== Protein changes between T1 (grade 2-3) and pTa low-grade human urothelial bladder tumours ==

Fresh-frozen tumour tissue from bladder cancer patients was compared between tumours that invade the lamina propria (stage T1, grade 2-3) and non-invasive low-grade papillary tumours (pTa, grade 1). Proteins were measured by label-free data-independent LC-MS/MS with ion mobility. The comparison mixes a change in stage with a change in grade, so it reflects both invasion and loss of differentiation.

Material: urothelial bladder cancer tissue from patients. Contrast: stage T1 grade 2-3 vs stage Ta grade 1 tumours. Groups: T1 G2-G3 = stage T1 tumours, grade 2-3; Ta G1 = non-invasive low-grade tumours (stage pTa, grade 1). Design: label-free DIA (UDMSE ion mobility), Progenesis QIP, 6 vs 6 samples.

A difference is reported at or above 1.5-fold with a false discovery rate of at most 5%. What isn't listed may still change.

Of 1562 proteins tested, 43 were higher and 30 lower in “T1 G2-G3” than in “Ta G1”.

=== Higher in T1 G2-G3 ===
• Histone H3.1 (H3C1)  95×, 6/6 agree
• Histone H3.3 (H3-3A/H3-5/H3Y1)  26×, 6/6 agree
• Mast cell carboxypeptidase A (CPA3)  18×, 6/6 agree
• Complement component C8 beta chain (C8B)  17×, 6/6 agree
• Deaminated glutathione amidase (NIT1)  17×, 6/6 agree
• Small nuclear ribonucleoprotein-associated proteins B and B' (SNRPB/SNRPN)  16×, 6/6 agree
• Alpha-2-antiplasmin (SERPINF2)  13×, 6/6 agree
• Transcription elongation factor A protein 1 (TCEA1)  13×, 6/6 agree
• Matrix metalloproteinase-9 (MMP9)  11×, 6/6 agree
• Immunoglobulin heavy variable 7-4-1 (IGHV7-4-1)  10×, 6/6 agree
• Nucleoredoxin (NXN)  8.9×, 6/6 agree
• Ras-related protein Rab-15 (RAB15)  8.8×, 6/6 agree
• Serine/threonine-protein phosphatase 2A 55 kDa regulatory subunit B beta isoform (PPP2R2B)  7.1×, 6/6 agree
• Ras-related protein Ral-A (RALA)  6.9×, 6/6 agree
• Tumor necrosis factor alpha-induced protein 2 (TNFAIP2)  6.5×, 6/6 agree
• Aspartyl aminopeptidase (DNPEP)  6.4×, 6/6 agree
• Protein transport protein Sec24C (SEC24C)  6.2×, 6/6 agree
• Isochorismatase domain-containing protein 2 (ISOC2)  5.6×, 6/6 agree
• 26S proteasome non-ATPase regulatory subunit 7 (PSMD7)  5.6×, 6/6 agree
• UDP-glucuronosyltransferase 1A5 (UGT1A5)  5.3×, 6/6 agree
• Complement component C6 (C6)  5.2×, 6/6 agree
• Lipoamide acyltransferase component of branched-chain alpha-keto acid dehydrogenase complex, mitochondrial (DBT)  5×, 6/6 agree
• Ubiquitin-conjugating enzyme E2 N (UBE2N)  4.9×, 6/6 agree
• Phospholysine phosphohistidine inorganic pyrophosphate phosphatase (LHPP)  4.4×, 6/6 agree
• Leucine--tRNA ligase, cytoplasmic (LARS1)  3.7×, 6/6 agree
• Ras-related GTP-binding protein B (RRAGB/RRAGA)  3.3×, 6/6 agree
• Dolichyl-diphosphooligosaccharide--protein glycosyltransferase subunit 2 (RPN2)  3.2×, 6/6 agree
• Junction plakoglobin (JUP)  3.1×, 6/6 agree
• Importin-7 (IPO7)  2.9×, 6/6 agree
• Electron transfer flavoprotein beta subunit lysine methyltransferase (ETFBKMT)  2.8×, 6/6 agree
• ATP-dependent RNA helicase DDX3Y (DDX3Y)  2.7×, 6/6 agree
• Serine/threonine-protein phosphatase PP1-gamma catalytic subunit (PPP1CC)  2.5×, 6/6 agree
• Nucleoside diphosphate kinase B (NME2)  2.5×, 6/6 agree
• High mobility group protein B1 (HMGB1)  2.5×, 6/6 agree
• Thymidine phosphorylase (TYMP)  2.3×, 6/6 agree
• Nicotinamide phosphoribosyltransferase (NAMPT)  2.2×, 6/6 agree
• NAD(P)H dehydrogenase [quinone] 1 (NQO1)  2.2×, 6/6 agree
• 26S proteasome regulatory subunit 7 (PSMC2)  2.1×, 6/6 agree
• 26S proteasome non-ATPase regulatory subunit 14 (PSMD14)  2×, 6/6 agree
• Small ribosomal subunit protein eS24 (RPS24)  2×, 6/6 agree
• Plastin-2 (LCP1)  1.9×, 6/6 agree
• Coatomer subunit gamma-1 (COPG1)  1.8×, 6/6 agree
• Ras-related protein Rab-14 (RAB14)  1.6×, 6/6 agree

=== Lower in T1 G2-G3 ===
• GDP-L-fucose synthase (GFUS)  86×, 3/3 agree
• Gamma-synuclein (SNCG)  21×, 6/6 agree
• Ras-related protein Rab-3C (RAB3C)  5.9×, 6/6 agree
• Ras-related protein Rab-3A (RAB3A)  5.8×, 6/6 agree
• Protein FAM43A (FAM43A)  5.7×, 6/6 agree
• Coiled-coil domain-containing protein 180 (CCDC180)  5.6×, 6/6 agree
• Large ribosomal subunit protein eL21 (RPL21)  4.5×, 6/6 agree
• Ras-related protein Rab-39A (RAB39A)  4.1×, 6/6 agree
• Catenin alpha-2 (CTNNA2)  3.8×, 6/6 agree
• Kininogen-1 (KNG1)  3.6×, 6/6 agree
• Adipogenesis regulatory factor (ADIRF)  2.7×, 6/6 agree
• Ribonucleoside-diphosphate reductase subunit M2 (RRM2)  2.7×, 6/6 agree
• Rab-interacting lysosomal protein (RILP)  2.7×, 6/6 agree
• Protein AMBP (AMBP)  2.7×, 6/6 agree
• Glial fibrillary acidic protein (GFAP)  2.4×, 6/6 agree
• Low-density lipoprotein receptor-related protein 5 (LRP5)  2.3×, 6/6 agree
• Inorganic pyrophosphatase (PPA1)  2.3×, 6/6 agree
• Amine oxidase [copper-containing] 3 (AOC3)  2.3×, 6/6 agree
• Heterogeneous nuclear ribonucleoproteins C1/C2 (HNRNPC)  2.1×, 6/6 agree
• Protein Niban 2 (NIBAN2)  2.1×, 6/6 agree
• Complement C4-A (C4A)  1.9×, 6/6 agree
• AP-2 complex subunit mu (AP2M1)  1.9×, 6/6 agree
• Coiled-coil domain-containing protein 85B (CCDC85B)  1.8×, 6/6 agree
• Vitamin D-binding protein (GC)  1.8×, 6/6 agree
• Calcyphosin (CAPS)  1.8×, 6/6 agree
• Mirror-image polydactyly gene 1 protein (MIPOL1)  1.7×, 6/6 agree
• Rho-related GTP-binding protein RhoG (RHOG)  1.6×, 6/6 agree
• Large ribosomal subunit protein uL3 (RPL3)  1.6×, 6/6 agree
• NADH-cytochrome b5 reductase 1 (CYB5R1)  1.5×, 6/6 agree
• Tropomyosin alpha-4 chain (TPM4)  1.5×, 6/6 agree

Among the proteins higher in T1 tumours are the mast-cell protease CPA3, matrix metalloproteinase-9, complement components C8B and C6 and the plasma inhibitor alpha-2-antiplasmin, consistent with more immune cells, matrix remodelling or plasma leakage in invasive tissue. Lower in T1 tumours are gamma-synuclein, RAB3A, RAB3C, RAB39A, catenin alpha-2 and GFAP, proteins usually linked to nerves and glia. Surgical tumour samples contain blood and stroma, so part of the plasma-protein signal may reflect tissue composition.